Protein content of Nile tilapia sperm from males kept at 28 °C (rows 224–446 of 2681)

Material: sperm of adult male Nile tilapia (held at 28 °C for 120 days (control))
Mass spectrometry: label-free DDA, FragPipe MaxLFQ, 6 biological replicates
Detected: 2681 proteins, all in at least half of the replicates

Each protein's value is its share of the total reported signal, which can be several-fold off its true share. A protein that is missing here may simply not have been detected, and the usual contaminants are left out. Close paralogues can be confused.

224. smc3 (Structural maintenance of chromosomes protein) [A0A669ERU6]; 710 ppm
225. chmp3 (Charged multivesicular body protein 3) [I3KW69]; 710 ppm
226. GNG12 (Guanine nucleotide-binding protein subunit gamma) [A0A669AWP0]; 710 ppm
227. rpn1 (Dolichyl-diphosphooligosaccharide--protein glycosyltransferase subunit 1) [A0A669DJP6]; 700 ppm
228. preb (Prolactin regulatory element binding) [I3KI51]; 700 ppm
229. spa17 (RIIa domain-containing protein) [A0A669B183]; 690 ppm
230. LOC100696786 (Cytochrome c oxidase subunit 7A2-like, mitochondrial) [A0A669DVG2]; 680 ppm
231. ndufb2 (NADH dehydrogenase [ubiquinone] 1 beta subcomplex subunit 2, mitochondrial) [A0A669E0L9]; 670 ppm
232. npepps (Aminopeptidase) [A0A669EJ52]; 670 ppm
233. sod1 (Superoxide dismutase) [A0A669EY15]; 670 ppm
234. ruvbl2 (RuvB-like helicase) [A0A669CNU9]; 660 ppm
235. dnajc5gb (DnaJ (Hsp40) homolog, subfamily C, member 5 gamma b) [A0A669B7Q4]; 660 ppm
236. acaa2 (Acetyl-CoA acyltransferase 2) [A0A669BQU6]; 660 ppm
237. dhtkd1 (2-oxoadipate dehydrogenase complex component E1) [A0A669CUN7]; 660 ppm
238. gnb1a (Guanine nucleotide binding protein (G protein), beta polypeptide 1a) [A0A669ESQ8]; 660 ppm
239. nme7 (Nucleoside diphosphate kinase 7) [A0A669F986]; 660 ppm
240. bcap31 (Endoplasmic reticulum transmembrane protein) [I3KB97]; 660 ppm
241. me3 (Malic enzyme) [A0A669CYI4]; 660 ppm
242. rtbdn (Retbindin) [I3JN61]; 650 ppm
243. DNAI3 (Dynein axonemal intermediate chain 3) [I3JQM7]; 650 ppm
244. LOC100693723 (Aldehyde dehydrogenase) [A0A669B632]; 650 ppm
245. uggt1 (UDP-glucose ceramide glucosyltransferase-like 1) [A0A669CCZ3]; 650 ppm
246. LOC100709974 (ATP synthase subunit alpha) [A0A669EGK5]; 650 ppm
247. psmb5 (Proteasome subunit beta) [A0A669BB28]; 650 ppm
248. COX5B (Cytochrome c oxidase subunit 5B, mitochondrial) [A0A669FC34]; 640 ppm
249. cct3 (T-complex protein 1 subunit gamma) [I3KDS6]; 640 ppm
250. uqcr10 (Complex III subunit 9) [A0A669F0N1]; 640 ppm
251. LOC109194535 (Microsomal glutathione S-transferase 1) [A0A669CYS3]; 640 ppm
252. ssbp1 (Single-stranded DNA binding protein 1) [A0A669F4S5]; 630 ppm
253. rsph3 (Radial spoke head 3) [I3JFD2]; 630 ppm
254. LOC100712342 (Core Histone H2A/H2B/H3 domain-containing protein) [A0A669DIY1]; 630 ppm
255. acad9 (Complex I assembly factor ACAD9, mitochondrial) [A0A669DTH9]; 630 ppm
256. anxa4 (Annexin) [A0A669CQI5]; 630 ppm
257. psmb1 (Proteasome subunit beta) [I3KK74]; 630 ppm
258. oat (Ornithine aminotransferase) [A0A669CCT2]; 620 ppm
259. I3JZ09 (Cytochrome c oxidase subunit); 620 ppm
260. f8 (Coagulation factor VIII) [I3JCH7]; 620 ppm
261. mcu (Calcium uniporter protein) [A0A669CLF2]; 610 ppm
262. GLS (glutaminase) [A0A669BK86]; 600 ppm
263. psma1 (Proteasome subunit alpha type) [A0A669CUR3]; 600 ppm
264. sdha (Succinate dehydrogenase [ubiquinone] flavoprotein subunit, mitochondrial) [A0A669D9R2]; 600 ppm
265. dnai2b (Dynein, axonemal, intermediate chain 2b) [I3JKY1]; 600 ppm
266. faf2 (FAS-associated factor 2) [I3KMG8]; 600 ppm
267. psmb2 (Proteasome subunit beta) [A0A669F100]; 600 ppm
268. bcap29 (Endoplasmic reticulum transmembrane protein) [I3JBN9]; 590 ppm
269. phgdh (D-3-phosphoglycerate dehydrogenase) [A0A669FAZ8]; 590 ppm
270. LOC100696627 (Calcium-transporting ATPase) [A0A669BFS3]; 590 ppm
271. atic (Bifunctional purine biosynthesis protein ATIC) [I3J5T1]; 590 ppm
272. ALDH18A1 (Delta-1-pyrroline-5-carboxylate synthase) [A0A669CN51]; 580 ppm
273. CUL9 (Cullin 7) [A0A669CRV8]; 580 ppm
274. gyg1 (3-hydroxybutyrate dehydrogenase, type 1) [A0A669EPQ5]; 580 ppm
275. them6 (Protein THEM6) [I3JS55]; 580 ppm
276. odad2 (Outer dynein arm docking complex subunit 2) [A0A669BTZ1]; 580 ppm
277. atp1b1a (Sodium/potassium-transporting ATPase subunit beta) [I3KT86]; 570 ppm
278. dnah2 (Dynein axonemal heavy chain 2) [I3KVC4]; 570 ppm
279. tufm (Elongation factor Tu) [A0A669BBR3]; 570 ppm
280. slc25a11 (Mitochondrial 2-oxoglutarate/malate carrier protein) [A0A669DZF6]; 570 ppm
281. psma8 (Proteasome subunit alpha type) [A0A669BSJ0]; 560 ppm
282. cand1 (Cullin-associated and neddylation-dissociated 1) [I3KNM6]; 560 ppm
283. aldh4a1 (Multifunctional fusion protein) [A0A669DC66]; 560 ppm
284. ogfod3 (2-oxoglutarate and iron dependent oxygenase domain containing 3) [A0A669ETF5]; 560 ppm
285. rhot2 (Mitochondrial Rho GTPase) [A0A669CT73]; 560 ppm
286. pigt (Phosphatidylinositol glycan anchor biosynthesis class T) [A0A669ESH0]; 560 ppm
287. tubgcp2 (Gamma-tubulin complex component) [A0A669AZ23]; 550 ppm
288. usp5 (Ubiquitin carboxyl-terminal hydrolase) [I3K5G9]; 550 ppm
289. ppp3r1a (Dynein axonemal assembly factor 10) [I3IY44]; 550 ppm
290. slc44a4 (Choline transporter-like protein) [I3K7A6]; 550 ppm
291. flot1b (Flotillin) [A0A669BWN0]; 550 ppm
292. ALDH6A1 (Methylmalonate-semialdehyde/malonate-semialdehyde dehydrogenase [acylating], mitochondrial) [A0A669DFN6]; 540 ppm
293. psmc3 (Proteasome 26S subunit, ATPase 3) [I3KK69]; 540 ppm
294. ndufb5 (NADH dehydrogenase [ubiquinone] 1 beta subcomplex subunit 5, mitochondrial) [I3IZS3]; 540 ppm
295. LOC100700668 (Tyrosine 3-monooxygenase/tryptophan 5-monooxygenase activation protein, theta polypeptide b) [I3J728]; 530 ppm
296. sdhb (Succinate dehydrogenase [ubiquinone] iron-sulfur subunit, mitochondrial) [I3KRR7]; 530 ppm
297. A0A669BRH2 (ATP synthase F1 subunit epsilon); 530 ppm, detected in 5 of 6
298. eef1g (Eukaryotic translation elongation factor 1 gamma) [A0A669EN15]; 530 ppm
299. ppp1r7 (Protein phosphatase 1 regulatory subunit 7) [I3JU37]; 530 ppm
300. odad1 (Outer dynein arm docking complex subunit 1) [A0A669BFC9]; 530 ppm
301. tmem160 (Transmembrane protein 160) [A0A669DE66]; 530 ppm
302. A0A669DCL6 (ATP synthase F(0) complex subunit e, mitochondrial); 530 ppm
303. A0A669DVH7 (CFAP97 domain containing 2); 520 ppm
304. A0A669C0U7 (B30.2/SPRY domain-containing protein); 520 ppm
305. iars1 (Isoleucine--tRNA ligase, cytoplasmic) [A0A669CFU0]; 520 ppm
306. nat8 (N-acetyltransferase 8) [I3KZF4]; 520 ppm
307. tmed2 (Transmembrane p24 trafficking protein 2) [A0A669CKU2]; 520 ppm
308. iars2 (Isoleucine--tRNA ligase, mitochondrial) [I3K2T4]; 520 ppm
309. LOC100704913 (small monomeric GTPase) [I3J6P2]; 520 ppm
310. arl6 (ADP-ribosylation factor-like protein 6) [I3J4U1]; 520 ppm
311. dbt (Dihydrolipoamide acetyltransferase component of pyruvate dehydrogenase complex) [A0A669DVE3]; 520 ppm
312. rpn2 (Dolichyl-diphosphooligosaccharide--protein glycosyltransferase subunit 2) [A0A669AWU6]; 520 ppm
313. LOC100712330 (ATP synthase, H+ transporting, mitochondrial F0 complex, subunit g) [A0A669CAJ2]; 520 ppm
314. alg2 (Alpha-1,3/1,6-mannosyltransferase ALG2) [I3JFE7]; 520 ppm
315. FLOT2 (Flotillin) [A0A669BPD0]; 520 ppm
316. eef1b2 (Elongation factor 1-beta) [I3KM89]; 520 ppm
317. ndufa8 (NADH dehydrogenase [ubiquinone] 1 alpha subcomplex subunit 8) [A0A669B0Z1]; 510 ppm
318. LOC102081177 (Multiple EGF like domains 8) [A0A669AWY3]; 510 ppm
319. gcn1 (GCN1 activator of EIF2AK4) [I3KG97]; 510 ppm
320. ppp1caa (Serine/threonine-protein phosphatase) [A0A669CNI4]; 510 ppm
321. PC (Pyruvate carboxylase) [A0A669BVF8]; 510 ppm
322. atp5f1d (ATP synthase F(1) complex subunit delta, mitochondrial) [A0A669DIH2]; 510 ppm
323. LOC100691748 (Si:rp71-1n18.1) [I3JR11]; 510 ppm
324. psma5 (Proteasome subunit alpha type) [I3KT68]; 510 ppm
325. ranbp2 (E3 SUMO-protein ligase RanBP2) [A0A669CRE8]; 500 ppm
326. atp1a3a (Sodium/potassium-transporting ATPase subunit alpha) [I3JBJ7]; 500 ppm
327. nme5 (Nucleoside diphosphate kinase 5) [A0A669C5D7]; 500 ppm
328. LOC100705030 (Centrosomal protein of 128 kDa) [A0A669CSK5]; 500 ppm
329. spcs2 (Signal peptidase complex subunit 2) [A0A669DZT1]; 500 ppm
330. tmed9 (Transmembrane p24 trafficking protein 9) [A0A669AZF4]; 500 ppm
331. cfap44 (Cilia- and flagella-associated protein 44) [I3K4H5]; 500 ppm
332. si:ch211-217a12.1 (alanine transaminase) [A0A669D4Y4]; 500 ppm
333. ncl (Nucleolin) [I3K3Q2]; 490 ppm
334. LOC100691393 (Polyadenylate-binding protein) [A0A669AXH5]; 490 ppm
335. dnali1 (Axonemal dynein light intermediate polypeptide 1) [I3KHC6]; 490 ppm
336. rab11al (small monomeric GTPase) [I3J1V8]; 490 ppm
337. mrpl28 (Large ribosomal subunit protein bL28m) [I3JF73]; 490 ppm, detected in 4 of 6
338. tbl2 (Transducin beta like 2) [I3KLB5]; 490 ppm
339. AK1 (Adenylate kinase isoenzyme 1) [I3KCM4]; 490 ppm
340. LOC100704933 (Outer dynein arm docking complex subunit 3) [I3KRP8]; 490 ppm
341. psma2a (Proteasome subunit alpha type) [I3JJY5]; 490 ppm
342. c1qbp (Complement component 1 Q subcomponent-binding protein, mitochondrial) [I3KLP4]; 480 ppm
343. LOC100708667 (Monocarboxylate transporter 1) [I3KIC0]; 480 ppm
344. pgm2l1 (Phosphoglucomutase 2-like 1) [A0A669AV56]; 480 ppm
345. psmb6 (Proteasome subunit beta) [I3JA60]; 480 ppm
346. LOC100695095 (cyclin-dependent kinase) [I3JEX7]; 480 ppm
347. hspa9 (Stress-70 protein, mitochondrial) [A0A669CFU3]; 480 ppm
348. ndufa9a (NADH dehydrogenase [ubiquinone] 1 alpha subcomplex subunit 9, mitochondrial) [A0A669AWJ1]; 480 ppm
349. ruvbl1 (RuvB-like helicase) [I3KS74]; 480 ppm
350. pds5b (PDS5 cohesin associated factor B) [I3K476]; 480 ppm
351. cfap45 (Cilia- and flagella-associated protein 45) [I3JD81]; 480 ppm
352. pld7 (Phospholipase D family, member 7) [A0A669EZZ6]; 470 ppm
353. nup205 (Nucleoporin 205) [I3JVV0]; 470 ppm
354. dynlt5 (Dynein light chain Tctex-type family member 5) [A0A669B8L1]; 470 ppm
355. pgrmc2 (Progesterone receptor membrane component 2) [A0A669D4C2]; 470 ppm
356. idh3b (Isocitrate dehydrogenase) [A0A669BN46]; 470 ppm
357. sec11a (Signal peptidase complex catalytic subunit SEC11) [A0A669E5J1]; 470 ppm
358. SUCLA2 (Succinate--CoA ligase) [A0A669CY14]; 470 ppm
359. DYNLRB1 (Dynein light chain roadblock) [A0A669DWM8]; 460 ppm
360. ndufb10 (NADH dehydrogenase [ubiquinone] 1 beta subcomplex subunit 10) [I3KKS0]; 460 ppm
361. I3IV59 (Cilia and flagella associated protein 43); 460 ppm
362. micos13 (MICOS complex subunit MIC13) [A0A669CWS9]; 460 ppm
363. rer1 (Protein RER1) [A0A669E0L4]; 460 ppm
364. soul5 (Heme-binding protein 1) [I3IZQ4]; 460 ppm
365. psmd2 (26S proteasome non-ATPase regulatory subunit 2) [I3JXE6]; 460 ppm
366. acat1 (acetyl-CoA C-acetyltransferase) [A0A669BD59]; 460 ppm
367. LOC100690250 (Ras-related protein Rap-1b) [I3KJ34]; 450 ppm
368. ndufb6 (NADH dehydrogenase [ubiquinone] 1 beta subcomplex subunit 6) [I3KLX8]; 450 ppm
369. elmod2 (ELMO/CED-12 domain containing 2) [I3KLI4]; 450 ppm
370. cdc42 (Cell division control protein 42 homolog) [A0A669BSZ6]; 450 ppm
371. cdk1 (Cyclin-dependent kinase 1) [A0A669E862]; 450 ppm
372. PSMA6 (Proteasome subunit alpha type) [A0A669B6C0]; 450 ppm
373. A0A669BMZ9 (Uncharacterized protein); 450 ppm
374. LOC102078475 (Uncharacterized LOC102078475) [A0A669EP14]; 450 ppm
375. ndufb3 (NADH dehydrogenase [ubiquinone] 1 beta subcomplex subunit 3) [A0A669B799]; 450 ppm
376. dynlt1b (Dynein light chain Tctex-type 1) [I3K6L2]; 440 ppm
377. tubg1 (Tubulin gamma chain) [I3IY83]; 440 ppm
378. kpnb1 (Karyopherin (importin) beta 1) [A0A669AZK0]; 440 ppm
379. LOC106097915 (Serotransferrin) [I3JU26]; 440 ppm
380. ccdc39 (Coiled-coil domain-containing protein 39) [I3JX31]; 440 ppm
381. tmem35 (Novel acetylcholine receptor chaperone) [A0A669DAH8]; 440 ppm
382. LOC100703492 (Solute carrier family 25 member 24) [A0A669E0K0]; 440 ppm
383. gfpt1 (glutamine--fructose-6-phosphate transaminase (isomerizing)) [I3K0Q8]; 440 ppm
384. LOC100693638 (Serine protease HTRA2, mitochondrial) [I3KW38]; 430 ppm
385. tp53i11b (Tumor protein p53-inducible protein 11) [A0A669C806]; 430 ppm
386. atp5if1b (ATPase inhibitor, mitochondrial) [I3J6J8]; 430 ppm
387. lxn (Latexin) [I3J7B5]; 430 ppm
388. dlst (Dihydrolipoyllysine-residue succinyltransferase component of 2-oxoglutarate dehydrogenase complex, mitochondrial) [I3KWE4]; 430 ppm
389. I3K944 (AAA+ ATPase domain-containing protein); 420 ppm
390. tmcc1b (Transmembrane and coiled-coil domain family 1b) [I3KRL8]; 420 ppm
391. ndufa5 (NADH dehydrogenase [ubiquinone] 1 alpha subcomplex subunit 5) [I3K9P9]; 420 ppm
392. surf4 (Surfeit locus protein 4) [A0A669B4H2]; 420 ppm
393. LOC100693693 (Outer dense fiber protein 2) [I3K8W4]; 420 ppm
394. ndufa10 (NADH dehydrogenase [ubiquinone] 1 alpha subcomplex subunit 10, mitochondrial) [A0A669CW31]; 420 ppm
395. dad1 (Dolichyl-diphosphooligosaccharide--protein glycosyltransferase subunit DAD1) [I3JRC5]; 420 ppm
396. LOC100692119 (Isocitrate dehydrogenase) [A0A669B081]; 420 ppm
397. eef1da (Eukaryotic translation elongation factor 1 delta a (guanine nucleotide exchange protein)) [A0A669DT76]; 420 ppm
398. psmd3 (26S proteasome non-ATPase regulatory subunit 3) [A0A669BK22]; 420 ppm
399. NDUFA13 (NADH dehydrogenase [ubiquinone] 1 alpha subcomplex subunit 13) [I3JV91]; 410 ppm
400. ddost (Dolichyl-diphosphooligosaccharide--protein glycosyltransferase 48 kDa subunit) [A0A669BL23]; 410 ppm
401. cisd2 (CDGSH iron-sulfur domain-containing protein 2) [A0A669CM22]; 410 ppm
402. tktb (Transketolase) [A0A669DGC0]; 410 ppm
403. vrk3 (VRK serine/threonine kinase 3) [A0A669CHJ3]; 410 ppm
404. capn1 (Calpain-1 catalytic subunit) [A0A669C316]; 410 ppm
405. ppp2r1bb (Protein phosphatase 2, regulatory subunit A, beta a) [A0A669BDX2]; 410 ppm
406. PSMA4 (Proteasome subunit alpha type) [I3JEI4]; 410 ppm
407. sumo3a (Small ubiquitin-related modifier) [A0A669BSC3]; 410 ppm
408. si:dkey-230p4.1 (Centrosome-associated protein CEP250) [I3KLJ5]; 410 ppm
409. gpaa1 (GPI-anchor transamidase component GPAA1) [A0A669C3B9]; 410 ppm
410. pdia6 (Protein disulfide-isomerase A6) [A0A669D9E8]; 410 ppm
411. LOC100700167 (ADP-ribosylation factor) [I3KC99]; 410 ppm
412. LOC109204782 (Transmembrane protein 254) [A0A669CHV2]; 400 ppm
413. DNAL1 (Dynein axonemal light chain 1) [A0A669EZL1]; 400 ppm
414. psmb7 (Proteasome subunit beta) [A0A669DHT4]; 400 ppm
415. cfap53 (Cilia- and flagella-associated protein 53) [I3K8M9]; 400 ppm
416. ndufa12 (NADH dehydrogenase [ubiquinone] 1 alpha subcomplex subunit 12) [I3KN05]; 400 ppm
417. pdp1 ([Pyruvate dehydrogenase [acetyl-transferring]]-phosphatase 1, mitochondrial) [A0A669BKA3]; 400 ppm
418. ap2m1 (Adaptor related protein complex 2 subunit mu 1a) [I3JW28]; 400 ppm
419. org (Oogenesis-related gene) [A0A669EDG9]; 400 ppm
420. lg15h6orf58 (Protein LEG1 homolog) [A0A669CI57]; 400 ppm
421. cfl2 (Cofilin 1) [A0A669DCD8]; 390 ppm
422. LOC100702985 (phosphopyruvate hydratase) [A0A669E8K2]; 390 ppm
423. eci2 (Enoyl-CoA delta isomerase 2) [A0A669B9D1]; 390 ppm
424. canx (Calnexin) [A0A669E4A1]; 390 ppm
425. tmem14ca (Transmembrane protein 14C) [I3KAZ6]; 390 ppm
426. dpp3 (Dipeptidyl peptidase 3) [I3JPG4]; 390 ppm
427. ptges3a (Prostaglandin E synthase 3) [A0A669BNT0]; 390 ppm
428. RAB5C (small monomeric GTPase) [A0A669DD72]; 390 ppm
429. apoa4a (Apolipoprotein A-IV a) [I3K841]; 390 ppm
430. glud1 (Glutamate dehydrogenase 1, mitochondrial) [I3JJ04]; 390 ppm
431. pigs (Phosphatidylinositol glycan anchor biosynthesis, class S) [A0A669D8S4]; 390 ppm
432. dpm1 (Dolichol-phosphate mannosyltransferase subunit 1) [A0A669D796]; 390 ppm
433. LOC100697215 (Arrestin, beta 2a) [A0A669E2J7]; 380 ppm
434. A0A669DRD7 (P-type Ca(2+) transporter); 380 ppm
435. p4hb (Protein disulfide-isomerase) [A0A669CKV3]; 380 ppm
436. pkma (Pyruvate kinase) [A0A669CRW5]; 380 ppm
437. cep290 (Centrosomal protein 290) [I3J7N0]; 380 ppm
438. LOC112843250 (Oxysterol-binding protein) [A0A669CZP4]; 380 ppm, detected in 3 of 6
439. cratb (Carnitine O-acetyltransferase b) [A0A669CMX6]; 380 ppm
440. tmem231 (Transmembrane protein 231) [I3JY08]; 380 ppm
441. gapdhs (Glyceraldehyde-3-phosphate dehydrogenase) [A0A669BB09]; 380 ppm
442. opa3 (Outer mitochondrial membrane lipid metabolism regulator OPA3) [I3J863]; 380 ppm
443. LOC100699599 (Large ribosomal subunit protein eL22) [A0A669AWM5]; 380 ppm
444. copb1 (Coatomer subunit beta) [I3JFS7]; 370 ppm
445. efr3b (EFR3 homolog B) [A0A669ELS5]; 370 ppm
446. tmem41b (Transmembrane protein 41B) [A0A669AWB6]; 370 ppm